## Os01g0256400, Dynein light chain in Oryza sativa

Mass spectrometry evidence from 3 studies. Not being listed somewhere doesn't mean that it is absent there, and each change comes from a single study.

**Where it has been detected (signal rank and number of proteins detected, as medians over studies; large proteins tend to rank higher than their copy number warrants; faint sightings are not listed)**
seed [rank 2200 of 6000 (1 study)]
leaf [rank 3800 of 7500 (3 studies, 2400 to 5400)]

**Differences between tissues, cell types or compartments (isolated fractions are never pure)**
Oryza sativa; seed vs leaf: 3.7× higher (n=3)